Title: Dcn (Decorin), Mus musculus

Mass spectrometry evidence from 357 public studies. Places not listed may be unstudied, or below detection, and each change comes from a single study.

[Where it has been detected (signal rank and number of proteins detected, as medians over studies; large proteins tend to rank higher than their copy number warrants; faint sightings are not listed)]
* back skin dermis; rank 5 of 1900 (1 study)
* tendon; rank 7 of 2300 (3 studies, 7 to 21)
* superior mesenteric artery; rank 9 of 2400 (1 study)
* aortic root; rank 11 of 2400 (1 study)
* cecal submucosal edema; rank 12 of 2100 (1 study)
* subcutaneous white adipose tissue; rank 25 of 6100 (3 studies, 17 to 32)
* ear dermis; rank 19 of 2000 (1 study)
* sciatic nerve; rank 33 of 5500 (6 studies, 11 to 120)
* adipose tissue; rank 37 of 6500 (1 study)
* paw skin; rank 40 of 6900 (2 studies, 26 to 54)
* mammary xenograft tumor (Homo sapiens with Mus musculus); rank 52 of 8100 (1 study)
* carotid artery; rank 10 of 300 (1 study)
* cornea; rank 18 of 1000 (2 studies, 18 to 19)
* cornea (Mus musculus with Homo sapiens); rank 19 of 830 (1 study)
* aorta; rank 35 of 2800 (6 studies, 25 to 180)
* subcutaneous adipose tissue; rank 66 of 6200 (2 studies, 11 to 120)
* muscle-tendon junction; rank 51 of 3400 (1 study)
* skin; rank 46 of 2600 (4 studies, 13 to 290)
* gonadal adipose tissue; rank 74 of 6400 (1 study)
* dorsal root ganglion; rank 87 of 7900 (3 studies, 80 to 180)
* epididymal white adipose tissue; rank 70 of 4800 (5 studies, 65 to 1000)
* visceral adipose tissue; rank 98 of 6300 (2 studies, 43 to 150)
* flexor digitorum brevis muscle; rank 52 of 1700 (1 study)
* small mesenteric artery; rank 47 of 1100 (1 study)
* seminal vesicle; rank 40 of 560 (1 study)
* thoracic aorta; rank 120 of 4400 (2 studies, 35 to 200)
* forepaw; rank 110 of 3500 (1 study)
* extensor digitorum longus muscle; rank 110 of 3400 (2 studies, 69 to 160)
* muscle; rank 120 of 3500 (3 studies, 71 to 200)
* stomach; rank 200 of 7700 (3 studies, 200 to 540)
* aortic arch; rank 97 of 1700 (3 studies, 18 to 160)
* cecum; rank 160 of 4200 (1 study)
* peripheral nerve; rank 140 of 2900 (1 study)
* soleus muscle; rank 140 of 2700 (9 studies, middle half 110 to 180)
* skeletal muscle; rank 160 of 3200 (17 studies, middle half 120 to 200)
* periodontal ligament; rank 69 of 500 (1 study)
* circle of Willis; rank 200 of 4000 (1 study)
* back skin; rank 210 of 3600 (1 study)
* orthotopic ovarian tumor; rank 110 of 930 (1 study)
* quadriceps muscle; rank 210 of 3100 (3 studies, 160 to 220)
* large intestine; rank 320 of 7300 (1 study)
* lacrimal gland; rank 140 of 1500 (1 study)
* gastrocnemius muscle; rank 200 of 2300 (8 studies, middle half 160 to 240)
* jejunum; rank 310 of 5400 (3 studies, 200 to 520)
* sublingual gland; rank 280 of 3900 (1 study)
* intestine; rank 400 of 7600 (3 studies, 370 to 420)
* tibialis anterior muscle; rank 200 of 1900 (4 studies, 82 to 290)
* triceps brachii muscle; rank 210 of 2000 (1 study)
* brown adipose tissue; rank 300 of 3800 (12 studies, middle half 250 to 460)
* synovial fluid; rank 220 of 2000 (1 study)
* prostate; rank 280 of 3100 (2 studies, 220 to 340)
* proximal colon; rank 390 of 5900 (1 study)
* distal colon; rank 400 of 6000 (1 study)
* right atrium; rank 400 of 5500 (2 studies, 210 to 590)
* ovary; rank 470 of 6900 (2 studies, 400 to 530)
* intestinal smooth muscle; rank 190 of 960 (1 study)
* colon; rank 350 of 3300 (12 studies, middle half 220 to 780)
* small intestine; rank 490 of 6000 (2 studies, 400 to 590)
* submandibular gland; rank 420 of 3900 (1 study)
* diaphragm; rank 560 of 6100 (1 study)
* right ventricle; rank 500 of 4800 (4 studies, 350 to 1200)
* nucleus pulposus; rank 470 of 4300 (1 study)
* calvaria; rank 530 of 4600 (1 study)
* gonadal white adipocytes; rank 700 of 7600 (1 study)
* intestinal crypt (Paneth cell-enriched); rank 260 of 1000 (1 study)
* lung; rank 640 of 5700 (17 studies, middle half 400 to 1100)
* pancreas; rank 710 of 7000 (3 studies, 580 to 1600)
* heart; rank 510 of 3400 (35 studies, middle half 430 to 690)
* thymus; rank 800 of 7900 (2 studies, 340 to 1300)
* ileum (Mus musculus with Schistosoma mansoni); rank 320 of 1100 (1 study)
* cerebrospinal fluid; rank 320 of 1100 (7 studies, 200 to 420)
* left atrium; rank 730 of 5300 (2 studies, 240 to 1200)
* skeletal muscle fibers; rank 390 of 1500 (3 studies, 190 to 460)
* ileum; rank 420 of 1600 (3 studies, 290 to 700)
* skin fibroblasts; rank 830 of 5400 (1 study)
* colon (Mus musculus with Citrobacter rodentium); rank 820 of 4700 (1 study)
* middle cerebral artery; rank 400 of 1100 (1 study)
* heart infarct border zone; rank 670 of 2900 (1 study)
* rectus femoris muscle; rank 660 of 2700 (1 study)
* hepatoma cells; rank 1200 of 8600 (1 study)
* ascites; rank 500 of 1500 (2 studies, 470 to 540)
* femur; rank 810 of 3700 (2 studies, 27 to 1600)
* testis; rank 990 of 5500 (8 studies, middle half 720 to 1500)
* left ventricle; rank 940 of 4700 (6 studies, 470 to 1700)
* amniotic fluid; rank 320 of 530 (1 study)
* forearm bone; rank 1100 of 6400 (1 study)
* heart left ventricle; rank 720 of 2500 (8 studies, middle half 500 to 820)
* neural progenitor cells; rank 750 of 2400 (1 study)
* pelvis; rank 1200 of 6100 (1 study)
* fetal liver HSPCs; rank 980 of 3800 (1 study)
* lung fibroblasts; rank 1400 of 7100 (1 study)
* cochlea; rank 600 of 1300 (1 study)
* blood plasma; rank 530 of 960 (5 studies, 150 to 840)
* Hepa 1-6 cells; rank 1400 of 6100 (2 studies, 670 to 2100)
* spleen; rank 1500 of 7400 (8 studies, middle half 990 to 2500)
* hepatocellular carcinoma tumor; rank 630 of 1100 (1 study)
* pulmonary artery smooth muscle cells; rank 950 of 2200 (1 study)
* cardiac outflow tract; rank 1700 of 6200 (1 study)
* neural retina; rank 1600 of 5300 (1 study)
* spinal cord; rank 1400 of 3400 (4 studies, 590 to 2000)
* embryo head; rank 2000 of 7400 (1 study)
* kidney; rank 1800 of 5800 (19 studies, middle half 1300 to 2300)
* neuroblastoma tumor; rank 2400 of 8200 (2 studies, 2400 to 2500)
* liver; rank 2000 of 5300 (59 studies, middle half 1500 to 2700)
* intestinal crypts; rank 1700 of 3800 (2 studies, 570 to 2800)
* bone marrow; rank 2100 of 5800 (2 studies, 1500 to 2700)
* sperm; rank 1800 of 4200 (3 studies, 1500 to 2700)
* retina; rank 2900 of 7700 (1 study)
* gastric epithelial cells; rank 2300 of 4400 (1 study)
* lung tumor; rank 2600 of 5000 (2 studies, 2400 to 2700)
* colon epithelial cells; rank 3300 of 7300 (2 studies, 3200 to 3400)
* NIH-3T3 cells; rank 2800 of 5000 (2 studies, 2500 to 3000)
* brain; rank 3500 of 7300 (6 studies, 1200 to 5900)
* MEF cells; rank 3000 of 5100 (1 study)
* pancreatic islets; rank 3200 of 5500 (1 study)
* glomerulus; rank 3700 of 7400 (2 studies, 3200 to 4300)
* peritoneal exudate cells; rank 3000 of 4700 (1 study)
* hippocampus; rank 3700 of 6000 (2 studies, 3700 to 3800)
* hippocampal neurons; rank 4300 of 7300 (2 studies, 4000 to 4500)
* liver sinusoidal endothelial cells; rank 4300 of 6500 (1 study)
* peritoneal macrophages; rank 4400 of 6800 (1 study)
* kidney glomerulus; rank 5100 of 8800 (1 study)

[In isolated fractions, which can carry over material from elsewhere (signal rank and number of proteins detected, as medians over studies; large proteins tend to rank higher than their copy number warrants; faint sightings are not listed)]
* tail tendon, soluble fraction; rank 1 of 2600 (1 study)
* tail tendon, high salt/SDS extract; rank 9 of 1100 (1 study)
* 3T3-J2 fibroblasts, culture medium; rank 10 of 1100 (1 study)
* prostate dorsolateral lobe, extracellular matrix; rank 37 of 1200 (1 study)
* skeletal muscle, insoluble fraction; rank 55 of 1800 (1 study)
* pancreatic stellate cells, culture medium; rank 27 of 260 (1 study)
* lung, nuclear extract; rank 190 of 7400 (1 study)
* dermal fibroblasts, extracellular matrix; rank 26 of 110 (1 study)
* sciatic nerve, myelin; rank 98 of 1000 (1 study)
* lung, insoluble fraction; rank 140 of 2000 (1 study)
* dermal fibroblasts, culture medium; rank 86 of 510 (3 studies, 44 to 100)
* kidney, nuclear extract; rank 350 of 7200 (1 study)
* skeletal muscle, myofibrillar fraction; rank 150 of 1100 (1 study)
* pancreas, extracellular matrix-enriched fraction; rank 190 of 1200 (1 study)
* heart, decellularized extracellular matrix; rank 290 of 2600 (1 study)
* blood serum, glycoprotein enrichment; rank 150 of 600 (1 study)
* heart, membranes; rank 350 of 2700 (1 study)
* gonadal white adipocytes, culture medium; rank 640 of 6900 (1 study)
* early differentiated embryonic stem cells, chromatin; rank 530 of 4200 (1 study)
* urinary bladder, integral membranes; rank 360 of 1800 (1 study)
* gastrocnemius muscle, soluble fraction; rank 560 of 4300 (1 study)
* heart left ventricle, soluble fraction; rank 540 of 3800 (1 study)
* skeletal muscle, soluble fraction; rank 510 of 3100 (1 study)
* skeletal muscle, integral membranes; rank 310 of 1100 (1 study)
* brown adipose tissue, mitochondria; rank 640 of 4300 (1 study)
* inferior colliculus, synaptosome-enriched P2 fraction; rank 750 of 4700 (1 study)
* heart, mitochondria; rank 560 of 2500 (2 studies, 540 to 580)
* astrocytes, culture medium; rank 720 of 3400 (1 study)
* liver, nuclear extract; rank 1900 of 6500 (1 study)

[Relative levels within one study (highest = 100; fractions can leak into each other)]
* right atrium 100, right ventricle 51, left atrium 45, left ventricle 23
* kidney 100, liver 94, brain 20
* intestinal smooth muscle 100, intestinal crypt (Paneth cell-enriched) 75, intestinal villus 10
* tendon 100, muscle-tendon junction 20, skeletal muscle 11
* kidney 100, liver 52, brain 21
* subcutaneous white adipose tissue 100, gonadal adipose tissue 49, skeletal muscle 46, stomach 16, down to brain 1
* sciatic nerve 100, paw skin 48, dorsal root ganglion 21, dorsal spinal cord 1

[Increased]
* conditioned medium of lethally irradiated mouse 3T3-J2 fibroblast feeder cells; low-quality vs standard-quality feeder layer, medium at 16 h: 1.5x (n=3)
* secreted proteins in concentrated culture supernatant of mouse 9091 pancreatic cancer cells; trametinib plus nintedanib (3 days) vs untreated: 27x (n=3)
* secreted proteins in concentrated culture supernatant of mouse 9091 pancreatic cancer cells; trametinib plus nintedanib (7 days) vs untreated: 28x (n=3)
* EpCAM+ colonic epithelial cells sorted from distal colon of C57BL/6 mice; C. rodentium-attached vs non-attached cells, wild-type infection at 6 dpi: 3.3x (n=3)
* EpCAM+ colonic epithelial cells sorted from distal colon of C57BL/6 mice; C. rodentium-attached vs non-attached cells, CRM12 infection at 6 dpi: 3.2x (n=3)
* distal colon of mice; treated vs untreated: 1.7x (n=8)
* mouse embryonic fibroblasts and early iPSC colonies during reprogramming with Yamanaka factors; CYLD-deficient vs wild-type, day 3 of reprogramming: 2.7x (n=3)
* mouse embryonic fibroblasts and early iPSC colonies during reprogramming with Yamanaka factors; CYLD-deficient vs wild-type, day 4 of reprogramming: 2.1x (n=3)
* conditioned Opti-MEM medium (secretome) of doxycycline-induced Cas9 mouse embryonic fibroblasts; Dmxl1 and Dmxl2 double knockout vs control sgRNA: quantified only in Dmxl1/2 DKO (n=5)
* secretome of cultured mouse dermal fibroblasts; Fbn1 G234D/G234D homozygous mutant vs wild type: 2.1x (n=3)
* hearts of mice; AAV wild-type Rbm20 vs PBS, in wild-type mice: 1.5x (n=4)
* left ventricular cardiac tissue of six-month-old mice; desmin knock-out vs wild type: 2.4x (n=5)
* kidney of adult mice; unilateral ureteral obstruction vs sham operation: 12x (n=5)
* kidney of adult male C57BL/6 mice; sepsis-associated acute kidney injury vs sepsis without kidney injury, both 24 h after LPS: 1.6x (n=6)
* kidney of mice with hepatocyte-specific Uox deletion and control mice; liver-specific Uox knockout vs control: 2.4x (n=6)
* livers of adult female mice after 24 h fasting; hepatocyte Tsc1 knockout with RagA GTP vs wild type: 1.6x (n=4)
* cytoplasmic fraction of livers from 3-month-old C57BL/6 mice; hepatocyte-specific Atg7 knockout vs control: 5.5x
* cytoplasmic fraction of livers from 3-month-old C57BL/6 mice; hepatocyte Atg7 knockout with p62 S351A vs control: 5.8x
* liver of mice; long-acting glucagon analogue vs vehicle, chow diet: 1.8x (n=4)
* quiescent primary lung fibroblasts from mice, grown to confluence in culture; 32 °C vs 37 °C, both in 350 mOsm/l medium: 1.3x (n=2)
* mouse embryonic fibroblast (MEF) cells; osmotic stress (sucrose 450 mosm/L, 24 h) vs control medium, both mock transfected: 2.2x (n=5)
* mouse embryonic fibroblast (MEF) cells; osmotic stress (sucrose 450 mosm/L, 24 h) vs control medium, both Bpgm knockdown: 2.5x (n=5)
* NIH 3T3 mouse fibroblasts embedded in 3D collagen type I matrices; anoxia vs normoxia, both in stiff collagen matrix: 1.6x (n=3)
* NIH 3T3 mouse fibroblasts embedded in 3D collagen type I matrices; stiff vs soft collagen matrix, both in anoxia: 2.7x (n=3)
* sciatic nerve of C57BL/6J mice; 14-week-old vs 4-week-old females: 1.6x (n=3)
* laser-microdissected type I fibers of soleus and tibialis anterior muscle from mice; homozygous R349P desmin knock-in vs wild type, type I fibers: 2.2x (n=3)
* laser-microdissected type IIa fibers of soleus and tibialis anterior muscle from mice; homozygous R349P desmin knock-in vs wild type, type IIa fibers: 2.4x (n=3)
* spleen of C57BL/6J mice; 4 weeks vs 1 week of age: 1.8x (n=10)
* testis of 11-month-old male mice; human aromatase overexpression (AROM+) vs wild type: 11x (n=3)
* 24 h urine collections from adult LRP2(fl/fl);apoE-Cre mice; proximal tubule megalin deletion vs Cre-negative control, before cardiac arrest and CPR: 5.5x (n=2)

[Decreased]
* amniotic fluid of mouse fetuses; day 15 vs day 13: 2.7x (n=3)
* aorta segments of adult male Apoe-/- mice; angiotensin II infusion vs saline: 1.6x (n=48)
* aorta segments of adult male Ldlr-/- mice; angiotensin II infusion vs saline: 1.9x (n=48)
* aorta of Ldlr-deficient mice; high-fat diet vs regular chow diet, 6 months: 1.5x (n=4)
* crude mitochondrial fraction from brown adipose tissue of adult mice; cold (6 °C) for 24 h vs thermoneutrality (30 °C): 1.7x (n=3)
* crude mitochondrial fraction from brown adipose tissue of adult mice; cold (6 °C) for 3 days vs thermoneutrality (30 °C): 2.1x (n=3)
* interscapular brown adipose tissue of mice; high-fat diet vs normal chow diet: 1.6x (n=4)
* carotid artery and aortic vessel segments of ApoE-/- C57BL/6J mice on a high-fat diet after tandem stenosis surgery; unstable plaque vs healthy plaque-free artery: 1.8x (n=8)
* decellularized extracellular matrix of colon from mice; DSS colitis day 80 vs healthy: 1.8x (n=5)
* ultrapure mitochondria isolated from hearts of 17-week-old mice; Ssbp1 knockout vs control: 1.7x (n=5)
* heart of young mice; cardiac-specific Cox10 knockout vs wild type: 1.8x (n=5)
* Percoll-purified mitochondria from hearts of mice; Polrmt knockout vs control: 2x (n=9)
* hippocampus of 10-week-old male mice; CMTR1 conditional knockout (Emx1-Cre) vs wild type: 1.5x (n=4)
* paraffin-embedded ileum of female C57BL/6 mice; Schistosoma mansoni infection (7 weeks) vs uninfected: 5x (n=3)
* intestinal epithelial cells isolated from the colon of mice; wild-type Citrobacter rodentium infection vs uninfected: 1.6x (n=2)
* mitochondria isolated from liver of adult C3H/HeJ mice; DEN-induced tumor vs saline-treated liver: 11x (n=8)
* mitochondria isolated from liver of adult C3H/HeJ mice; DEN-induced tumor vs nontumor tissue of DEN-treated mice: 9.3x (n=9)
* liver of mice; liver-specific Lonp1 knockout vs wild type: 1.5x (n=3)
* lung of adult male C57BL/6 mice; LPS vs saline control: 1.6x (n=3)
* lung of adult male C57BL/6 mice; LPS plus insulin vs saline control: 1.6x (n=3)
* quiescent primary lung fibroblasts from mice, grown to confluence in culture; 450 mOsm/l medium vs 350 mOsm/l control, both at 37 °C: 1.3x (n=2)
* matrix vesicles isolated from extracellular matrix of MC3T3-E1 mouse osteoblast cultures; day 21 vs day 7 of osteogenic differentiation: 1.4x (n=3)
* primary hepatocytes isolated from liver of adult male C57BL/6NTac mice and 2D-cultured vs liver of adult male C57BL/6NTac mice; 24 h 2D culture of primary hepatocytes vs whole liver: 2.4x (n=8)
* tail tendon of 18-week-old female C57BL/6J mice, high-salt and SDS extract fraction; oim/oim vs wild type, C57BL/6J background: 3.1x (n=3)
* visceral white adipose tissue of adult male C57BL/6 mice; high-fat diet vs control diet: 2.6x (n=6)

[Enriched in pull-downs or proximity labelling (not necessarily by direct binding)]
* sciatic nerve axoplasm of mice, pulled down with biotinylated RNA; B2 SINE 5' fragment RNA pull-down vs biotin-only pull-down: 2.8x (n=3)
* sciatic nerve axoplasm of mice, pulled down with biotinylated RNA; B2 SINE 3' fragment RNA pull-down vs biotin-only pull-down: 2.5x (n=3)

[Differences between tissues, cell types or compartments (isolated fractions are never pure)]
* Mus musculus; brain capillary fraction vs whole brain lysate: 11x higher (n=4)
* Mus musculus; cerebellum vs frontal cortex: 1.8x higher (n=8)
* Mus musculus; dorsal spinal cord vs dorsal root ganglia: 27x lower (n=6)
* Mus musculus; heart vs skeletal muscle: 1.6x lower (n=4)
* laser-capture microdissected regions of mouse small intestine; crypt region (Paneth cell-enriched) vs villi: 6.8x higher (n=3)
* Mus musculus; villi vs crypts, both pair-fed: 3.4x lower (n=7)
* Mus musculus; kidney vs brain: 5x higher (n=2)
* Mus musculus; kidney vs brain: 4.6x higher (n=2)
* Mus musculus nuclear extract; kidney vs liver, ZT4: 8.8x higher (n=3)
* Mus musculus nuclear extract; kidney vs liver, ZT7: 4x higher (n=3)
* heart tissue of mice; left atrium vs left ventricle: 1.9x higher (n=3)
* Mus musculus; liver vs brain: 4.8x higher (n=2)
* Mus musculus; liver vs brain: 2.4x higher (n=2)
* Mus musculus membranes; lung vs liver: 7x higher (n=3)
* Mus musculus nuclear extract; lung vs liver, ZT7: 11x higher (n=3)
* Mus musculus nuclear extract; lung vs liver, ZT10: 7x higher (n=3)
* Mus musculus; sorted mast cells vs total peritoneal exudate cells: 3.8x lower (n=6)
* heart tissue of mice; right atrium vs right ventricle: 1.9x higher (n=3)
* Mus musculus; epithelial cell-enriched fraction vs whole jejunum tissue: 12x lower (n=9)
* soleus muscle of mice, dissected into parts; tendon vs central muscle: 9.2x higher (n=4)
* soleus muscle of mice, dissected into parts; tendon vs muscle-tendon junction: 4.5x higher (n=4)